surE (5'-nucleotidase SurE) in Helicobacter pylori [Q9ZKS0]

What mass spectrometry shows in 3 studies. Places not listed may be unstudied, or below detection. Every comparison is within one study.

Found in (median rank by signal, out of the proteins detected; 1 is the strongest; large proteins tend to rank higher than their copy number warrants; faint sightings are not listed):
  cultured cells	rank 270 of 1100 (3 studies, 200 to 470)

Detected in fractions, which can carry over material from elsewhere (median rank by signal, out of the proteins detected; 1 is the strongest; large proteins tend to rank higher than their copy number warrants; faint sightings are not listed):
  cultured cells, shaving supernatant	rank 120 of 800 (1 study)

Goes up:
  luteolin (32 ug/ml, 24 h) vs DMSO, in Helicobacter pylori ATCC 43504 cultures: 1.5x (n=3)

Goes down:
  trypsin shaving vs no trypsin, 10 min, unfixed cells, in shaving supernatant of live Helicobacter pylori strain J99 cells: 1.6x (n=4)